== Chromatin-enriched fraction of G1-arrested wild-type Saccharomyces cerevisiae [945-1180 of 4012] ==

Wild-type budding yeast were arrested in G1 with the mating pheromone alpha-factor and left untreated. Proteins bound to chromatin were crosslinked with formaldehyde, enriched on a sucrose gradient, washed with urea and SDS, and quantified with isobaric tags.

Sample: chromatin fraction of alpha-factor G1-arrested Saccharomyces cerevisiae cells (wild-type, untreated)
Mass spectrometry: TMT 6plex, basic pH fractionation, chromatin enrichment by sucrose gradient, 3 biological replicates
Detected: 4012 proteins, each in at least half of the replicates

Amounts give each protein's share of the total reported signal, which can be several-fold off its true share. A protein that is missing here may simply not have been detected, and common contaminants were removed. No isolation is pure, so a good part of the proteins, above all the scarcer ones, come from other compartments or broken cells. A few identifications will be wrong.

NUP100 (Nucleoporin NUP100/NSP100): 230 ppm, known location: nucleus and nuclear pore complex; SGN1 (RNA-binding protein SGN1): 230 ppm, known location: cytoplasm; EDC3 (Enhancer of mRNA-decapping protein 3): 230 ppm, known location: cytoplasm and p-body; UME1 (Transcriptional regulatory protein UME1): 230 ppm, known location: cytoplasm and nucleus; TGL1 (Sterol esterase TGL1): 230 ppm, known location: lipid droplet and membrane; FOB1 (DNA replication fork-blocking protein FOB1): 230 ppm, known location: nucleus and nucleolus; NCL1 (Multisite-specific tRNA:(cytosine-C(5))-methyltransferase): 230 ppm, known location: nucleus and nucleolus; NUP60 (Nucleoporin NUP60): 230 ppm, known location: nucleus and nuclear pore complex; PRS1 (Ribose-phosphate pyrophosphokinase 1): 230 ppm, known location: cytoplasm; AST2 (Protein AST2): 230 ppm; SFL1 (Flocculation suppression protein): 230 ppm, known location: nucleus; HAA1 (Transcriptional activator HAA1): 230 ppm, known location: nucleus; BGL2 (Glucan 1,3-beta-glucosidase): 230 ppm, known location: secreted and cell wall; PUS1 (tRNA pseudouridine synthase 1): 230 ppm, known location: nucleus; UAF30 (Upstream activation factor subunit UAF30): 230 ppm, known location: nucleus and nucleolus; PUS7 (Multisubstrate pseudouridine synthase 7): 230 ppm, known location: nucleus and cytoplasm.
IRA1 (Inhibitory regulator protein IRA1): 230 ppm, known location: cytoplasm; IMP4 (U3 small nucleolar ribonucleoprotein protein IMP4): 230 ppm, known location: nucleus and nucleolus; ERG25 (C-4 methylsterol oxidase ERG25): 230 ppm, known location: endoplasmic reticulum; TIM44 (Mitochondrial import inner membrane translocase subunit TIM44): 220 ppm, known location: mitochondrion; HRK1 (Serine/threonine-protein kinase HRK1): 220 ppm, known location: cytoplasm; YLR287C (Uncharacterized protein YLR287C): 220 ppm, known location: cytoplasm; MSH1 (DNA mismatch repair protein MSH1, mitochondrial): 220 ppm, known location: mitochondrion; TPM1 (Tropomyosin-1): 220 ppm, known location: cytoplasm and cytoskeleton; GIP4 (GLC7-interacting protein 4): 220 ppm, known location: cytoplasm; SNF7 (Vacuolar-sorting protein SNF7): 220 ppm, known location: cytoplasm and endosome membrane; SCL1 (Proteasome subunit alpha type-1): 220 ppm, known location: cytoplasm and nucleus; YKR018C (IML2-like protein YKR018C): 220 ppm, known location: cytoplasm and nucleus; TRX2 (Thioredoxin-2): 220 ppm, known location: cytoplasm and Golgi; RRP17 (Ribosomal RNA-processing protein 17): 220 ppm, known location: nucleus and nucleolus; RPB11 (DNA-directed RNA polymerase II subunit RPB11): 220 ppm, known location: nucleus; YME1 (Mitochondrial inner membrane i-AAA protease supercomplex subunit YME1): 220 ppm, known location: mitochondrion.
TOS1 (Probable circularly permuted 1,3-beta-glucanase TOS1): 220 ppm, known location: secreted and cell wall; YML6 (Large ribosomal subunit protein uL4m): 220 ppm, known location: mitochondrion; RSR1 (Ras-related protein RSR1): 220 ppm, known location: cell membrane; TYR1 (Prephenate dehydrogenase [NADP(+)]): 220 ppm; SSS1 (Protein transport protein SSS1): 220 ppm, known location: endoplasmic reticulum; EMP47 (Protein EMP47): 220 ppm, known location: Golgi and endoplasmic reticulum; IPI3 (Pre-rRNA-processing protein IPI3): 220 ppm, known location: nucleus; KAR5 (Nuclear fusion protein KAR5): 220 ppm, known location: endoplasmic reticulum and nucleus; TIF5 (Eukaryotic translation initiation factor 5): 220 ppm; PHB1 (Prohibitin-1): 220 ppm, known location: mitochondrion; MET5 (Sulfite reductase [NADPH] subunit beta): 220 ppm, known location: cytoplasm; SPP41 (Protein SPP41): 220 ppm, known location: nucleus; HOG1 (Mitogen-activated protein kinase HOG1): 220 ppm, known location: cytoplasm and nucleus; TPS3 (Trehalose synthase complex regulatory subunit TPS3): 220 ppm, known location: cytoplasm; NMD2 (Nonsense-mediated mRNA decay protein 2): 220 ppm, known location: cytoplasm; PIM1 (Lon protease homolog, mitochondrial): 220 ppm, known location: mitochondrion.
DNM1 (Dynamin-related protein DNM1): 220 ppm, known location: mitochondrion; PMI40 (Mannose-6-phosphate isomerase): 220 ppm, known location: cytoplasm; COX15 (Heme A synthase COX15): 220 ppm, known location: mitochondrion; TFC7 (Transcription factor tau 55 kDa subunit): 220 ppm, known location: nucleus; RNR1 (Ribonucleoside-diphosphate reductase large chain 1): 220 ppm, known location: cytoplasm; MRPS5 (Small ribosomal subunit protein uS5m): 220 ppm, known location: mitochondrion; MET12 (Methylenetetrahydrofolate reductase 1): 220 ppm; SNF2 (Transcription regulatory protein SNF2): 220 ppm, known location: nucleus; APL2 (AP-1 complex subunit beta-1): 220 ppm, known location: cell membrane and membrane; EMC2 (ER membrane protein complex subunit 2): 220 ppm, known location: endoplasmic reticulum; SRO7 (Lethal(2) giant larvae protein homolog SRO7): 220 ppm, known location: cytoplasm and cell membrane; VPS71 (Vacuolar protein sorting-associated protein 71): 220 ppm, known location: nucleus; POP1 (Ribonucleases P/MRP protein subunit POP1): 220 ppm, known location: cytoplasm and nucleus; YET1 (Endoplasmic reticulum transmembrane protein 1): 220 ppm, known location: endoplasmic reticulum; SMC5 (Structural maintenance of chromosomes protein 5): 210 ppm, known location: nucleus and chromosome; MRP4 (Small ribosomal subunit protein uS2m): 210 ppm, known location: mitochondrion.
MRP7 (Large ribosomal subunit protein bL27m): 210 ppm, known location: mitochondrion; YKT6 (Synaptobrevin homolog YKT6): 210 ppm, known location: cell membrane; GPA1 (Guanine nucleotide-binding protein alpha-1 subunit): 210 ppm, known location: cell membrane and endosome membrane; RPN7 (26S proteasome regulatory subunit RPN7): 210 ppm, known location: nucleus; RPC17 (DNA-directed RNA polymerase III subunit RPC9): 210 ppm, known location: nucleus; MYO3 (Myosin-3): 210 ppm, known location: cytoplasm and cytoskeleton; GCS1 (ADP-ribosylation factor GTPase-activating protein GCS1): 210 ppm, known location: cytoplasm and mitochondrion; MIP1 (DNA polymerase gamma): 210 ppm, known location: mitochondrion; YGR283C (Putative methyltransferase YGR283C): 210 ppm, known location: nucleus and nucleolus; TSC13 (Very-long-chain enoyl-CoA reductase): 210 ppm, known location: endoplasmic reticulum; UBA4 (Adenylyltransferase and sulfurtransferase UBA4): 210 ppm, known location: cytoplasm and cytosol; RPN11 (Ubiquitin carboxyl-terminal hydrolase RPN11): 210 ppm; ARC35 (Actin-related protein 2/3 complex subunit 2): 210 ppm, known location: cytoplasm and cytoskeleton; SFA1 (S-(hydroxymethyl)glutathione dehydrogenase): 210 ppm, known location: cytoplasm and mitochondrion; TOR1 (Serine/threonine-protein kinase TOR1): 210 ppm, known location: cell membrane and vacuole; OSH7 (Oxysterol-binding protein homolog 7): 210 ppm, known location: cytoplasm and cell membrane.
REF2 (RNA end formation protein 2): 210 ppm, known location: nucleus; SWI3 (SWI/SNF complex subunit SWI3): 210 ppm, known location: nucleus; RRP43 (Exosome complex component RRP43): 210 ppm, known location: cytoplasm and nucleus; BAT2 (Branched-chain-amino-acid aminotransferase, cytosolic): 210 ppm, known location: cytoplasm; LSM7 (LSM complex subunit LSM7): 210 ppm, known location: nucleus and nucleolus; RPS26B (Small ribosomal subunit protein eS26B): 210 ppm, known location: cytoplasm; RTT10 (tRNA (34-2'-O)-methyltransferase regulator RTT10): 210 ppm, known location: cytoplasm and endosome; RPS29B (Small ribosomal subunit protein uS14B): 210 ppm, known location: cytoplasm; ARI1 (NADPH-dependent aldehyde reductase ARI1): 210 ppm, known location: cytoplasm and nucleus; PRO3 (Pyrroline-5-carboxylate reductase): 210 ppm; VPH1 (V-type proton ATPase subunit a, vacuolar isoform): 210 ppm, known location: vacuole; TFG1 (Transcription initiation factor IIF subunit alpha): 210 ppm, known location: nucleus; RPT4 (26S proteasome subunit RPT4): 210 ppm; TAO3 (Cell morphogenesis protein PAG1): 210 ppm; JEM1 (DnaJ-like chaperone JEM1): 210 ppm, known location: endoplasmic reticulum and nucleus; PCT1 (Choline-phosphate cytidylyltransferase): 210 ppm, known location: membrane.
TWF1 (Twinfilin-1): 210 ppm, known location: cytoplasm and cytoskeleton; ARP2 (Actin-related protein 2): 210 ppm, known location: cytoplasm and cytoskeleton; DIG1 (Down-regulator of invasive growth 1): 210 ppm, known location: nucleus; VPS74 (Vacuolar protein sorting-associated protein 74): 200 ppm, known location: Golgi; GGC1 (Mitochondrial GTP/GDP carrier protein 1): 200 ppm, known location: mitochondrion; SAS3 (Histone acetyltransferase SAS3): 200 ppm, known location: nucleus; MRPL16 (Large ribosomal subunit protein uL16m): 200 ppm, known location: mitochondrion; ATP2 (ATP synthase subunit beta, mitochondrial): 200 ppm, known location: mitochondrion; ORC4 (Origin recognition complex subunit 4): 200 ppm, known location: nucleus; PDR16 (Phosphatidylinositol transfer protein PDR16): 200 ppm, known location: lipid droplet and microsome membrane; YGR250C (Uncharacterized RNA-binding protein YGR250C): 200 ppm; MRI1 (Methylthioribose-1-phosphate isomerase): 200 ppm, known location: cytoplasm and nucleus; DID4 (DOA4-independent degradation protein 4): 200 ppm, known location: cytoplasm and endosome membrane; NSA1 (Ribosome biogenesis protein NSA1): 200 ppm, known location: nucleus and nucleolus; MAC1 (Metal-binding activator 1): 200 ppm, known location: nucleus; SLY1 (Protein SLY1): 200 ppm, known location: cytoplasm and membrane.
ADE12 (Adenylosuccinate synthetase): 200 ppm, known location: cytoplasm; NAB6 (RNA-binding protein NAB6): 200 ppm, known location: cytoplasm; SWC5 (SWR1-complex protein 5): 200 ppm, known location: nucleus; PRP11 (Pre-mRNA-splicing factor PRP11): 200 ppm, known location: nucleus; EFG1 (rRNA-processing protein EFG1): 200 ppm, known location: nucleus and nucleolus; RKM4 (Ribosomal lysine N-methyltransferase 4): 200 ppm, known location: nucleus; CDC53 (Cell division control protein 53): 200 ppm, known location: cytoplasm and nucleus; DEF1 (RNA polymerase II degradation factor 1): 200 ppm, known location: cytoplasm and nucleus; YPP1 (Cargo-transport protein YPP1): 200 ppm, known location: cytoplasmic granule and cell membrane; NPL3 (Serine/arginine (SR)-type shuttling mRNA binding protein NPL3): 200 ppm, known location: cytoplasm and nucleus; OST3 (Dolichyl-diphosphooligosaccharide--protein glycosyltransferase subunit 3): 200 ppm, known location: endoplasmic reticulum; IDH2 (Isocitrate dehydrogenase [NAD] subunit 2, mitochondrial): 200 ppm, known location: mitochondrion; MHP1 (MAP-homologous protein 1): 200 ppm, known location: cytoplasm and cytoskeleton; HSL7 (Protein arginine N-methyltransferase HSL7): 200 ppm, known location: bud neck; BUD3 (Bud site selection protein 3): 200 ppm; RPD3 (Histone deacetylase RPD3): 200 ppm, known location: cytoplasm and nucleus.
RPL31B (Large ribosomal subunit protein eL31B): 200 ppm, known location: cytoplasm; YLR278C (Uncharacterized transcriptional regulatory protein YLR278C): 200 ppm, known location: nucleus; RAT1 (5'-3' exoribonuclease 2): 200 ppm, known location: nucleus; CRH1 (Congo red hypersensitive protein 1): 200 ppm, known location: secreted and cell wall; ASF2 (Anti-silencing protein 2): 200 ppm; MSA1 (G1-specific transcription factors activator MSA1): 200 ppm; STE20 (Serine/threonine-protein kinase STE20): 200 ppm, known location: cytoplasm and nucleus; TRM1 (tRNA (guanine(26)-N(2))-dimethyltransferase, mitochondrial): 200 ppm, known location: mitochondrion and nucleus; NDC1 (Nucleoporin NDC1): 200 ppm, known location: nucleus and nuclear pore complex; POL1 (DNA polymerase alpha catalytic subunit A): 200 ppm, known location: nucleus; TRM732 (tRNA (32-2'-O)-methyltransferase regulator TRM732): 200 ppm, known location: cytoplasm; GCD2 (Translation initiation factor eIF2B subunit delta): 200 ppm, known location: cytoplasm and cytosol; HOM6 (Homoserine dehydrogenase): 200 ppm; BRR2 (Pre-mRNA-splicing helicase BRR2): 200 ppm, known location: nucleus; DCS1 (m7GpppX diphosphatase): 200 ppm, known location: cytoplasm and perinuclear region; SAR1 (Small COPII coat GTPase SAR1): 200 ppm, known location: cytoplasmic vesicle and copii-coated vesicle membrane.
RFA2 (Replication factor A protein 2): 200 ppm, known location: nucleus; TIM50 (Mitochondrial import inner membrane translocase subunit TIM50): 190 ppm, known location: mitochondrion; MET6 (5-methyltetrahydropteroyltriglutamate--homocysteine methyltransferase): 190 ppm; MTC5 (Maintenance of telomere capping protein 5): 190 ppm, known location: vacuole; SIP3 (Membrane-anchored lipid-binding protein SIP3): 190 ppm, known location: endoplasmic reticulum; ENV10 (SRP-independent targeting protein 2): 190 ppm, known location: endoplasmic reticulum; RDH54 (DNA repair and recombination protein RDH54): 190 ppm, known location: nucleus; TFC6 (Transcription factor tau 91 kDa subunit): 190 ppm, known location: nucleus; SPO14 (Phospholipase D1): 190 ppm; SCS2 (Vesicle-associated membrane protein-associated protein SCS2): 190 ppm, known location: endoplasmic reticulum and nucleus; IES3 (Ino eighty subunit 3): 190 ppm, known location: nucleus; YVH1 (Tyrosine-protein phosphatase YVH1): 190 ppm; PBY1 (Probable tubulin--tyrosine ligase PBY1): 190 ppm, known location: cytoplasm and p-body; UBA2 (Ubiquitin-activating enzyme E1-like): 190 ppm, known location: nucleus; PRO1 (Glutamate 5-kinase): 190 ppm, known location: cytoplasm; CLA4 (Serine/threonine-protein kinase CLA4): 190 ppm.
IES5 (Ino eighty subunit 5): 190 ppm, known location: nucleus; MET4 (Transcriptional activator of sulfur metabolism MET4): 190 ppm, known location: nucleus; ERG7 (Lanosterol synthase ERG7): 190 ppm, known location: lipid droplet and endoplasmic reticulum; TGL4 (Triacylglycerol lipase 4): 190 ppm, known location: lipid droplet; NGG1 (SAGA complex subunit NGG1): 190 ppm, known location: nucleus; NSI1 (RNA polymerase I termination factor): 190 ppm, known location: nucleus and nucleolus; LYS12 (Homoisocitrate dehydrogenase, mitochondrial): 190 ppm, known location: mitochondrion; TBF1 (Protein TBF1): 190 ppm, known location: nucleus and chromosome; HAL5 (Serine/threonine-protein kinase HAL5): 190 ppm; DAK1 (Dihydroxyacetone kinase 1): 190 ppm; RSE1 (Pre-mRNA-splicing factor RSE1): 190 ppm, known location: nucleus; RTT107 (Regulator of Ty1 transposition protein 107): 190 ppm, known location: nucleus; GRE3 (NADPH-dependent aldose reductase GRE3): 190 ppm, known location: cytoplasm and nucleus; MGM1 (Dynamin-like GTPase MGM1, mitochondrial): 190 ppm, known location: mitochondrion; SBA1 (Co-chaperone protein SBA1): 190 ppm; RPB8 (DNA-directed RNA polymerases I, II, and III subunit RPABC3): 190 ppm, known location: nucleus.
UBX4 (UBX domain-containing protein 4): 190 ppm, known location: nucleus and cytoplasm; PGI1 (Glucose-6-phosphate isomerase): 190 ppm, known location: cytoplasm and cytosol; MET7 (Folylpolyglutamate synthase): 190 ppm, known location: mitochondrion and cytoplasm; GIC2 (GTPase-interacting component 2): 190 ppm, known location: bud neck and bud tip; OSH2 (Oxysterol-binding protein homolog 2): 190 ppm, known location: cell membrane and endoplasmic reticulum; RPT6 (26S proteasome regulatory subunit 8 homolog): 190 ppm, known location: cytoplasm and nucleus; BET4 (Geranylgeranyl transferase type-2 subunit alpha): 190 ppm; MNN1 (Alpha-1,3-mannosyltransferase MNN1): 180 ppm, known location: Golgi; RAD50 (DNA repair protein RAD50): 180 ppm, known location: nucleus and chromosome; SSD1 (Protein SSD1): 180 ppm; OSM1 (Fumarate reductase 2): 180 ppm, known location: mitochondrion; APT1 (Adenine phosphoribosyltransferase 1): 180 ppm, known location: cytoplasm and nucleus; PRE4 (Proteasome subunit beta type-7): 180 ppm, known location: cytoplasm and nucleus; KAP95 (Importin subunit beta-1): 180 ppm, known location: cytoplasm and nucleus; HLJ1 (Protein HLJ1): 180 ppm; NCS6 (Cytoplasmic tRNA 2-thiolation protein 1): 180 ppm, known location: cytoplasm and mitochondrion.
MCR1 (NADH-cytochrome b5 reductase 2): 180 ppm, known location: mitochondrion; KIN4 (Serine/threonine-protein kinase KIN4): 180 ppm; COX13 (Cytochrome c oxidase subunit 13, mitochondrial): 180 ppm, known location: mitochondrion; MLH1 (DNA mismatch repair protein MLH1): 180 ppm, known location: nucleus; ARG4 (Argininosuccinate lyase): 180 ppm; MRPL11 (Large ribosomal subunit protein uL10m): 180 ppm, known location: mitochondrion; PKH2 (Serine/threonine-protein kinase PKH2): 180 ppm, known location: nucleus and cytoplasm; TY1B-BR (Transposon Ty1-BR Gag-Pol polyprotein): 180 ppm, known location: cytoplasm and nucleus; CTS1 (Endochitinase): 180 ppm, known location: secreted and cell wall; RPS30B (Small ribosomal subunit protein eS30B): 180 ppm, known location: cytoplasm; NIP7 (60S ribosome subunit biogenesis protein NIP7): 180 ppm, known location: cytoplasm and nucleus; NMD3 (60S ribosomal export protein NMD3): 180 ppm, known location: cytoplasm and nucleus; HXT4 (Low-affinity glucose transporter HXT4): 180 ppm, known location: cell membrane; RAD16 (DNA repair protein RAD16): 180 ppm, known location: nucleus; PTR2 (Peptide transporter PTR2): 180 ppm, known location: membrane; ILV3 (Dihydroxy-acid dehydratase, mitochondrial): 180 ppm, known location: mitochondrion.
ERG28 (Ergosterol biosynthetic protein 28): 180 ppm, known location: endoplasmic reticulum; MAK11 (Protein MAK11): 180 ppm, known location: nucleus and nucleolus; NUP1 (Nucleoporin NUP1): 180 ppm, known location: nucleus and nuclear pore complex; RPT3 (26S proteasome regulatory subunit 6B homolog): 180 ppm, known location: cytoplasm and nucleus; VAR1 (Small ribosomal subunit protein uS3m): 180 ppm, known location: mitochondrion; DCP2 (m7GpppN-mRNA hydrolase): 180 ppm, known location: cytoplasm and p-body; STU2 (Protein STU2): 180 ppm, known location: cytoplasm and cytoskeleton; MEC1 (Serine/threonine-protein kinase MEC1): 180 ppm, known location: nucleus; ERV46 (ER-derived vesicles protein ERV46): 180 ppm, known location: endoplasmic reticulum and Golgi; BSP1 (F-actin capping regulator BSP1): 180 ppm, known location: cytoplasm and cytoskeleton; CAR1 (Arginase): 180 ppm; YPK3 (Serine/threonine-protein kinase YPK3): 180 ppm, known location: cytoplasm; NUP120 (Nucleoporin NUP120): 180 ppm, known location: nucleus and nuclear pore complex; SSK2 (MAP kinase kinase kinase SSK2): 180 ppm; NUP2 (Nucleoporin NUP2): 180 ppm, known location: nucleus and nuclear pore complex; STE4 (Guanine nucleotide-binding protein subunit beta): 180 ppm.
KGD2 (Dihydrolipoyllysine-residue succinyltransferase component of 2-oxoglutarate dehydrogenase complex, mitochondrial): 180 ppm, known location: mitochondrion; CDC24 (Cell division control protein 24): 180 ppm; RAD4 (DNA repair protein RAD4): 180 ppm, known location: cytoplasm and nucleus; IST1 (Vacuolar protein sorting-associated protein IST1): 180 ppm, known location: cytoplasm and endosome; TGS1 (Trimethylguanosine synthase): 180 ppm, known location: nucleus and nucleolus; SEA4 (SEH-associated protein 4): 180 ppm, known location: cytoplasm and vacuole; MSB1 (Morphogenesis-related protein MSB1): 180 ppm; OMS1 (Methyltransferase OMS1, mitochondrial): 180 ppm, known location: mitochondrion; QRI1 (UDP-N-acetylglucosamine pyrophosphorylase): 180 ppm, known location: cytoplasm; YPL225W (Protein PBDC1 homolog): 180 ppm, known location: cytoplasm; TAF9 (SAGA complex/transcription factor TFIID complex subunit TAF9): 180 ppm, known location: nucleus; EGD2 (Nascent polypeptide-associated complex subunit alpha): 180 ppm, known location: cytoplasm and nucleus.